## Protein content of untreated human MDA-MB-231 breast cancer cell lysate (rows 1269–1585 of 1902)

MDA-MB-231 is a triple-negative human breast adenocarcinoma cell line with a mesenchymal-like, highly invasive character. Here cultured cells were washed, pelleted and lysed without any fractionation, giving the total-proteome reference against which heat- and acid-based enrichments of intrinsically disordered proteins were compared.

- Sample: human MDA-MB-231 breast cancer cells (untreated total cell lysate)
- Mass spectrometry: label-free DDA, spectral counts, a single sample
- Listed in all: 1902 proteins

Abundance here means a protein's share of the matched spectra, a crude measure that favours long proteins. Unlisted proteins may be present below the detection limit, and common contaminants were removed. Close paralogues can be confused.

SLC25A22 (Mitochondrial glutamate carrier 1): 0.021%; ARMT1 (Damage-control phosphatase ARMT1): 0.021%; GRPEL1 (GrpE protein homolog 1, mitochondrial): 0.021%; RAC2 (Ras-related C3 botulinum toxin substrate 2): 0.021%; MCCC2 (Methylcrotonoyl-CoA carboxylase beta chain, mitochondrial): 0.021%; RPRD1B (Regulation of nuclear pre-mRNA domain-containing protein 1B): 0.021%; EIF2B3 (Translation initiation factor eIF2B subunit gamma): 0.021%; AASDHPPT (L-aminoadipate-semialdehyde dehydrogenase-phosphopantetheinyl transferase): 0.021%; TOMM22 (Mitochondrial import receptor subunit TOM22 homolog): 0.021%; SUCLA2 (Succinate--CoA ligase [ADP-forming] subunit beta, mitochondrial): 0.021%; SWAP70 (Switch-associated protein 70): 0.021%; DNPEP (Aspartyl aminopeptidase): 0.021%; PPIL1 (Peptidyl-prolyl cis-trans isomerase-like 1): 0.021%; SNU13 (NHP2-like protein 1): 0.021%; ASPH (Aspartyl/asparaginyl beta-hydroxylase): 0.021%; SLC25A1 (Tricarboxylate transport protein, mitochondrial): 0.021%; RAB35 (Ras-related protein Rab-35): 0.021%; PPP1CB (Serine/threonine-protein phosphatase PP1-beta catalytic subunit): 0.021%; PABPC4 (Polyadenylate-binding protein 4): 0.021%; PYGL (Glycogen phosphorylase, liver form): 0.021%; RAD23A (UV excision repair protein RAD23 homolog A): 0.021%; ARF5 (ADP-ribosylation factor 5): 0.021%; RBBP4 (Histone-binding protein RBBP4): 0.021%; HDAC2 (Histone deacetylase 2): 0.021%; IQGAP3 (Ras GTPase-activating-like protein IQGAP3): 0.021%; TMSB4X (Thymosin beta-4): 0.021%; AHCYL1 (S-adenosylhomocysteine hydrolase-like protein 1): 0.021%; SNX2 (Sorting nexin-2): 0.021%; VAPB (Vesicle-associated membrane protein-associated protein B/C): 0.021%; CAPZA2 (F-actin-capping protein subunit alpha-2): 0.021%.
PPP3CA (Protein phosphatase 3 catalytic subunit alpha): 0.021%; PDS5B (Sister chromatid cohesion protein PDS5 homolog B): 0.021%; BZW2 (eIF5-mimic protein 1): 0.021%; RAP2B (Ras-related protein Rap-2b): 0.021%; TSG101 (Tumor susceptibility gene 101 protein): 0.021%; PES1 (Pescadillo homolog): 0.021%; RANBP1 (Ran-specific GTPase-activating protein): 0.021%; CDV3 (Protein CDV3 homolog): 0.021%; HLA-C (HLA class I histocompatibility antigen, C alpha chain): 0.021%; STX7 (Syntaxin-7): 0.021%; POLR2H (DNA-directed RNA polymerases I, II, and III subunit RPABC3): 0.021%; CD59 (CD59 glycoprotein): 0.021%; GLB1 (Beta-galactosidase): 0.021%; CD82 (CD82 antigen): 0.021%; IDI1 (Isopentenyl-diphosphate Delta-isomerase 1): 0.021%; CCN1 (CCN family member 1): 0.021%; RAB21 (Ras-related protein Rab-21): 0.021%; YTHDF2 (YTH domain-containing family protein 2): 0.021%; RAB10 (Ras-related protein Rab-10): 0.021%; ALDOC (Fructose-bisphosphate aldolase C): 0.021%; HMGN1 (Non-histone chromosomal protein HMG-14): 0.021%; TNKS1BP1 (182 kDa tankyrase-1-binding protein): 0.021%; JPT2 (Jupiter microtubule associated homolog 2): 0.021%; PSMD9 (26S proteasome non-ATPase regulatory subunit 9): 0.021%; SNRPA1 (U2 small nuclear ribonucleoprotein A'): 0.021%; TCERG1 (Transcription elongation regulator 1): 0.021%; SNRPB (Small nuclear ribonucleoprotein-associated proteins B and B'): 0.021%; COX5A (Cytochrome c oxidase subunit 5A, mitochondrial): 0.021%; ATP6V1C1 (V-type proton ATPase subunit C 1): 0.021%; ENPP1 (Ectonucleotide pyrophosphatase/phosphodiesterase family member 1): 0.021%.
TUBG1 (Tubulin gamma-1 chain): 0.021%; ATP5PB (ATP synthase peripheral stalk subunit b, mitochondrial): 0.021%; ARPC3 (Actin-related protein 2/3 complex subunit 3): 0.021%; AK4 (Adenylate kinase 4, mitochondrial): 0.021%; BLVRB (Flavin reductase (NADPH)): 0.021%; RPA3 (Replication protein A 14 kDa subunit): 0.021%; SPR (Sepiapterin reductase): 0.021%; ATP5F1C (ATP synthase F(1) complex subunit gamma, mitochondrial): 0.021%; GNL1 (Guanine nucleotide-binding protein-like 1): 0.021%; NAA10 (N-alpha-acetyltransferase 10): 0.021%; PRRC2A (Protein PRRC2A): 0.021%; ARRB1 (Beta-arrestin-1): 0.021%; YLPM1 (YLP motif-containing protein 1): 0.021%; SEPHS1 (Selenide, water dikinase 1): 0.021%; RPA2 (Replication protein A 32 kDa subunit): 0.021%; CPT1A (Carnitine O-palmitoyltransferase 1, liver isoform): 0.021%; PSIP1 (PC4 and SFRS1-interacting protein): 0.021%; PRPF3 (U4/U6 small nuclear ribonucleoprotein Prp3): 0.021%; HMGN2 (Non-histone chromosomal protein HMG-17): 0.021%; CPD (Carboxypeptidase D): 0.021%; SRSF10 (Serine/arginine-rich splicing factor 10): 0.021%; NDUFS3 (NADH dehydrogenase [ubiquinone] iron-sulfur protein 3, mitochondrial): 0.021%; ESD (S-formylglutathione hydrolase): 0.021%; ATP6V1G1 (V-type proton ATPase subunit G 1): 0.021%; PLRG1 (Pleiotropic regulator 1): 0.021%; PAPSS1 (Bifunctional 3'-phosphoadenosine 5'-phosphosulfate synthase 1): 0.021%; PDHA1 (Pyruvate dehydrogenase E1 component subunit alpha, somatic form, mitochondrial): 0.021%; POLR1C (DNA-directed RNA polymerases I and III subunit RPAC1): 0.021%; CYC1 (Cytochrome c1, heme protein, mitochondrial): 0.021%; SRP19 (Signal recognition particle 19 kDa protein): 0.021%.
TP53 (Cellular tumor antigen p53): 0.021%; COX6C (Cytochrome c oxidase subunit 6C): 0.021%; TOMM40 (Mitochondrial import receptor subunit TOM40 homolog): 0.021%; THOC2 (THO complex subunit 2): 0.017%; HNRNPLL (Heterogeneous nuclear ribonucleoprotein L-like): 0.017%; TTC1 (Tetratricopeptide repeat protein 1): 0.017%; NUP37 (Nucleoporin Nup37): 0.017%; NUP43 (Nucleoporin Nup43): 0.017%; NAXE (NAD(P)H-hydrate epimerase): 0.017%; LARP4B (La-related protein 4B): 0.017%; EMC1 (ER membrane protein complex subunit 1): 0.017%; CISD2 (CDGSH iron-sulfur domain-containing protein 2): 0.017%; NELFB (Negative elongation factor B): 0.017%; RAD50 (DNA repair protein RAD50): 0.017%; ARPC1A (Actin-related protein 2/3 complex subunit 1A): 0.017%; USP9X (Ubiquitin carboxyl-terminal hydrolase 9X): 0.017%; CHP1 (Calcineurin B homologous protein 1): 0.017%; MMS19 (MMS19 nucleotide excision repair protein homolog): 0.017%; RUFY1 (RUN and FYVE domain-containing protein 1): 0.017%; DAD1 (Dolichyl-diphosphooligosaccharide--protein glycosyltransferase subunit DAD1): 0.017%; PURB (Transcriptional regulator protein Pur-beta): 0.017%; QKI (KH domain-containing RNA-binding protein QKI): 0.017%; STAG2 (Cohesin subunit SA-2): 0.017%; PBK (Lymphokine-activated killer T-cell-originated protein kinase): 0.017%; SLC35E1 (Solute carrier family 35 member E1): 0.017%; CDK5RAP3 (CDK5 regulatory subunit-associated protein 3): 0.017%; SAAL1 (Protein SAAL1): 0.017%; KCTD12 (BTB/POZ domain-containing protein KCTD12): 0.017%; SH3KBP1 (SH3 domain-containing kinase-binding protein 1): 0.017%; LPP (Lipoma-preferred partner): 0.017%.
USP7 (Ubiquitin carboxyl-terminal hydrolase 7): 0.017%; DOCK7 (Dedicator of cytokinesis protein 7): 0.017%; PITRM1 (Presequence protease, mitochondrial): 0.017%; ST13P4 (Putative protein FAM10A4): 0.017%; CHERP (Calcium homeostasis endoplasmic reticulum protein): 0.017%; NUP160 (Nuclear pore complex protein Nup160): 0.017%; IK (Protein Red): 0.017%; PRKAA1 (5'-AMP-activated protein kinase catalytic subunit alpha-1): 0.017%; EIF2B5 (Translation initiation factor eIF2B subunit epsilon): 0.017%; NAE1 (NEDD8-activating enzyme E1 regulatory subunit): 0.017%; CUL2 (Cullin-2): 0.017%; CBFB (Core-binding factor subunit beta): 0.017%; CIRBP (Cold-inducible RNA-binding protein): 0.017%; FKBP8 (Peptidyl-prolyl cis-trans isomerase FKBP8): 0.017%; FAM50A (Protein FAM50A): 0.017%; SPCS2 (Signal peptidase complex subunit 2): 0.017%; EEA1 (Early endosome antigen 1): 0.017%; PAFAH1B3 (Platelet-activating factor acetylhydrolase IB subunit alpha1): 0.017%; NHERF2 (Na(+)/H(+) exchange regulatory cofactor NHE-RF2): 0.017%; TBCE (Tubulin-specific chaperone E): 0.017%; VAMP3 (Vesicle-associated membrane protein 3): 0.017%; CPSF6 (Cleavage and polyadenylation specificity factor subunit 6): 0.017%; MAN2A1 (Alpha-mannosidase 2): 0.017%; NDUFA5 (NADH dehydrogenase [ubiquinone] 1 alpha subcomplex subunit 5): 0.017%; NDUFA9 (NADH dehydrogenase [ubiquinone] 1 alpha subcomplex subunit 9, mitochondrial): 0.017%; ZNF326 (DBIRD complex subunit ZNF326): 0.017%; PPP6R3 (Serine/threonine-protein phosphatase 6 regulatory subunit 3): 0.017%; DDX50 (ATP-dependent RNA helicase DDX50): 0.017%; NXN (Nucleoredoxin): 0.017%; ARMC6 (Armadillo repeat-containing protein 6): 0.017%.
UNC13D (Protein unc-13 homolog D): 0.017%; NUFIP2 (FMR1-interacting protein NUFIP2): 0.017%; IRF2BP2 (Interferon regulatory factor 2-binding protein 2): 0.017%; GATAD2A (Transcriptional repressor p66-alpha): 0.017%; TM9SF2 (Transmembrane 9 superfamily member 2): 0.017%; RIC8A (Chaperone Ric-8A): 0.017%; GRWD1 (Glutamate-rich WD repeat-containing protein 1): 0.017%; NDUFA12 (NADH dehydrogenase [ubiquinone] 1 alpha subcomplex subunit 12): 0.017%; NRBP1 (Nuclear receptor-binding protein): 0.017%; DR1 (Protein Dr1): 0.017%; SNRPF (Small nuclear ribonucleoprotein F): 0.017%; TPD52 (Tumor protein D52): 0.017%; PPIF (Peptidyl-prolyl cis-trans isomerase F, mitochondrial): 0.017%; PTMS (Parathymosin): 0.017%; H2BC26 (Histone H2B type 3-B): 0.017%; TAPBP (Tapasin): 0.017%; H1-4 (Histone H1.4): 0.017%; MTCH1 (Mitochondrial carrier homolog 1): 0.017%; MRPL15 (Large ribosomal subunit protein uL15m): 0.017%; CYB5R1 (NADH-cytochrome b5 reductase 1): 0.017%; PFDN2 (Prefoldin subunit 2): 0.017%; TRMT112 (Multifunctional methyltransferase subunit TRM112-like protein): 0.017%; TXNDC17 (Thioredoxin domain-containing protein 17): 0.017%; ACSL5 (Long-chain-fatty-acid--CoA ligase 5): 0.017%; MYO6 (Unconventional myosin-VI): 0.017%; DRG1 (Developmentally-regulated GTP-binding protein 1): 0.017%; LSM2 (U6 snRNA-associated Sm-like protein LSm2): 0.017%; CIAO2B (Cytosolic iron-sulfur assembly component 2B): 0.017%; SAMM50 (Sorting and assembly machinery component 50 homolog): 0.017%; UCHL5 (Ubiquitin carboxyl-terminal hydrolase isozyme L5): 0.017%.
TNPO3 (Transportin-3): 0.017%; TIMM13 (Mitochondrial import inner membrane translocase subunit Tim13): 0.017%; PTRH2 (Peptidyl-tRNA hydrolase 2, mitochondrial): 0.017%; STK24 (Serine/threonine-protein kinase 24): 0.017%; RBM8A (RNA-binding protein 8A): 0.017%; CALD1 (Caldesmon): 0.017%; PCYT2 (Ethanolamine-phosphate cytidylyltransferase): 0.017%; MVB12A (Multivesicular body subunit 12A): 0.017%; PNPLA6 (Patatin-like phospholipase domain-containing protein 6): 0.017%; PEA15 (Astrocytic phosphoprotein PEA-15): 0.017%; PELO (Protein pelota homolog): 0.017%; PDCD10 (Programmed cell death protein 10): 0.017%; ADI1 (Acireductone dioxygenase): 0.017%; OSBPL10 (Oxysterol-binding protein-related protein 10): 0.017%; ITPA (Inosine triphosphate pyrophosphatase): 0.017%; SLIRP (SRA stem-loop-interacting RNA-binding protein, mitochondrial): 0.017%; RAB3GAP2 (Rab3 GTPase-activating protein non-catalytic subunit): 0.017%; NELFA (Negative elongation factor A): 0.017%; HEATR1 (HEAT repeat-containing protein 1): 0.017%; RANBP3 (Ran-binding protein 3): 0.017%; RPF2 (Ribosome production factor 2 homolog): 0.017%; UBE2Z (Ubiquitin-conjugating enzyme E2 Z): 0.017%; GORASP2 (Golgi reassembly-stacking protein 2): 0.017%; TMEM165 (Putative divalent cation/proton antiporter TMEM165): 0.017%; TM9SF3 (Transmembrane 9 superfamily member 3): 0.017%; EXOSC4 (Exosome complex component RRP41): 0.017%; DIABLO (Diablo IAP-binding mitochondrial protein): 0.017%; HEBP1 (Heme-binding protein 1): 0.017%; ATG3 (Ubiquitin-like-conjugating enzyme ATG3): 0.017%; RBM12 (RNA-binding protein 12): 0.017%.
ATAD3A (ATPase family AAA domain-containing protein 3A): 0.017%; CZIB (CXXC motif containing zinc binding protein): 0.017%; BABAM1 (BRISC and BRCA1-A complex member 1): 0.017%; ADPRS (ADP-ribosylhydrolase ARH3): 0.017%; CHCHD3 (MICOS complex subunit MIC19): 0.017%; BCLAF1 (Bcl-2-associated transcription factor 1): 0.017%; CISD1 (CDGSH iron-sulfur domain-containing protein 1): 0.017%; TJP1 (Tight junction protein 1): 0.017%; ATP5MG (ATP synthase F(0) complex subunit g, mitochondrial): 0.017%; PTK2 (Focal adhesion kinase 1): 0.017%; PSMD10 (26S proteasome non-ATPase regulatory subunit 10): 0.017%; PLS1 (Plastin-1): 0.017%; KPNA4 (Importin subunit alpha-3): 0.017%; NRAS (GTPase NRas): 0.017%; TAF15 (TATA-binding protein-associated factor 2N): 0.017%; PGRMC2 (Membrane-associated progesterone receptor component 2): 0.017%; PRPSAP2 (Phosphoribosyl pyrophosphate synthase-associated protein 2): 0.017%; STT3A (Dolichyl-diphosphooligosaccharide--protein glycosyltransferase subunit STT3A): 0.017%; CAMK2G (Calcium/calmodulin-dependent protein kinase type II subunit gamma): 0.017%; MTHFD1L (Monofunctional C1-tetrahydrofolate synthase, mitochondrial): 0.017%; TOR1AIP2 (Torsin-1A-interacting protein 2): 0.017%; VDAC3 (Non-selective voltage-gated ion channel VDAC3): 0.017%; SMCHD1 (Structural maintenance of chromosomes flexible hinge domain-containing protein 1): 0.017%; PDXK (Pyridoxal kinase): 0.017%; PDCD5 (Programmed cell death protein 5): 0.017%; HGS (Hepatocyte growth factor-regulated tyrosine kinase substrate): 0.017%; U2SURP (U2 snRNP-associated SURP motif-containing protein): 0.017%; SCAMP1 (Secretory carrier-associated membrane protein 1): 0.017%; P4HA2 (Prolyl 4-hydroxylase subunit alpha-2): 0.017%; ARPC5 (Actin-related protein 2/3 complex subunit 5): 0.017%.
PPIH (Peptidyl-prolyl cis-trans isomerase H): 0.017%; RRP9 (U3 small nucleolar RNA-interacting protein 2): 0.017%; AKAP8 (A-kinase anchor protein 8): 0.017%; GSDME (Gasdermin-E): 0.017%; BRD4 (Bromodomain-containing protein 4): 0.017%; ROCK2 (Rho-associated protein kinase 2): 0.017%; RAC1 (Ras-related C3 botulinum toxin substrate 1): 0.017%; ERLIN2 (Erlin-2): 0.017%; ANP32B (Acidic leucine-rich nuclear phosphoprotein 32 family member B): 0.017%; SCAMP3 (Secretory carrier-associated membrane protein 3): 0.017%; IST1 (IST1 homolog): 0.017%; H1-10 (Histone H1.10): 0.017%; TRIR (Telomerase RNA component interacting RNase): 0.017%; PAGE5 (P antigen family member 5): 0.017%; GNB2 (Guanine nucleotide-binding protein G(I)/G(S)/G(T) subunit beta-2): 0.017%; DENR (Density-regulated protein): 0.017%; MTDH (Protein LYRIC): 0.017%; KIFC1 (Kinesin-like protein KIFC1): 0.017%; SRSF2 (Serine/arginine-rich splicing factor 2): 0.017%; RHOG (Rho-related GTP-binding protein RhoG): 0.017%; TCEAL3 (Transcription elongation factor A protein-like 3): 0.017%; EDF1 (Endothelial differentiation-related factor 1): 0.017%; MAP2K1 (Dual specificity mitogen-activated protein kinase kinase 1): 0.017%; VPS4B (Vacuolar protein sorting-associated protein 4B): 0.017%; PRPF40A (Pre-mRNA-processing factor 40 homolog A): 0.017%; CD74 (HLA class II histocompatibility antigen gamma chain): 0.017%; RPS20 (Small ribosomal subunit protein uS10): 0.017%; PLAUR (Urokinase plasminogen activator surface receptor): 0.017%; KRR1 (KRR1 small subunit processome component homolog): 0.017%; ESAM (Endothelial cell-selective adhesion molecule): 0.017%.
OCIAD1 (OCIA domain-containing protein 1): 0.017%; TUBA4A (Tubulin alpha-4A chain): 0.017%; YBX3 (Y-box-binding protein 3): 0.017%; HNRNPH2 (Heterogeneous nuclear ribonucleoprotein H2): 0.017%; NDUFS2 (NADH dehydrogenase [ubiquinone] iron-sulfur protein 2, mitochondrial): 0.017%; RAB34 (Ras-related protein Rab-34): 0.017%; SMNDC1 (Survival of motor neuron-related-splicing factor 30): 0.017%; TIMP3 (Metalloproteinase inhibitor 3): 0.017%; GGCX (Vitamin K-dependent gamma-carboxylase): 0.017%; ARL1 (ADP-ribosylation factor-like protein 1): 0.017%; RFC3 (Replication factor C subunit 3): 0.017%; EIF1 (Eukaryotic translation initiation factor 1): 0.017%; PRKCI (Protein kinase C iota type): 0.017%; RPL21 (Large ribosomal subunit protein eL21): 0.017%; GYG1 (Glycogenin-1): 0.017%; EIF1AX (Eukaryotic translation initiation factor 1A, X-chromosomal): 0.017%; GCLM (Glutamate--cysteine ligase regulatory subunit): 0.017%; CIAO1 (Probable cytosolic iron-sulfur protein assembly protein CIAO1): 0.017%; EMD (Emerin): 0.017%; PPT1 (Palmitoyl-protein thioesterase 1): 0.017%; SSR4 (Translocon-associated protein subunit delta): 0.017%; AGFG1 (Arf-GAP domain and FG repeat-containing protein 1): 0.017%; MRPL12 (Large ribosomal subunit protein bL12m): 0.017%; ATP1B3 (Sodium/potassium-transporting ATPase subunit beta-3): 0.017%; MAGOH (Protein mago nashi homolog): 0.017%; VBP1 (Prefoldin subunit 3): 0.017%; B2M (Beta-2-microglobulin): 0.017%; COPZ1 (Coatomer subunit zeta-1): 0.017%; WDR5 (WD repeat-containing protein 5): 0.017%; RBX1 (E3 ubiquitin-protein ligase RBX1): 0.017%.
MRPS22 (Small ribosomal subunit protein mS22): 0.017%; ERH (Enhancer of rudimentary homolog): 0.017%; RBM3 (RNA-binding protein 3): 0.017%; GLRX (Glutaredoxin-1): 0.017%; NDUFV1 (NADH dehydrogenase [ubiquinone] flavoprotein 1, mitochondrial): 0.017%; ADD1 (Alpha-adducin): 0.017%; RTN3 (Reticulon-3): 0.017%; CLPTM1 (Putative lipid scramblase CLPTM1): 0.017%; HIBADH (3-hydroxyisobutyrate dehydrogenase, mitochondrial): 0.017%; BAG2 (BAG family molecular chaperone regulator 2): 0.017%; STAMBP (STAM-binding protein): 0.017%; FMNL1 (Formin-like protein 1): 0.017%; LYPLA2 (Acyl-protein thioesterase 2): 0.017%; CST4 (Cystatin-S): 0.017%; NDUFA10 (NADH dehydrogenase [ubiquinone] 1 alpha subcomplex subunit 10, mitochondrial): 0.017%; LUC7L3 (Luc7-like protein 3): 0.017%; EPHX1 (Epoxide hydrolase 1): 0.017%.